# Saccharomyces cerevisiae Protein KTI13 (ATS1) [P31386]

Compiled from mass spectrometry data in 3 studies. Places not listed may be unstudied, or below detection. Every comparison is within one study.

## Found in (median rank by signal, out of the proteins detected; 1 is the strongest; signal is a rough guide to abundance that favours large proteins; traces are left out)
* cultured cells: #2900 of 4400 (1 study)

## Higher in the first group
* clarified lysate of Saccharomyces cerevisiae BY4742 cells from log-phase culture; desiccated and rehydrated soluble fraction vs total lysate: 1.7× (n=3)

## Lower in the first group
* Saccharomyces cerevisiae chemostat cultures at dilution rate 0.2 per hour; nitrogen limitation (C/N 50) vs carbon limitation: 1.6× (n=2)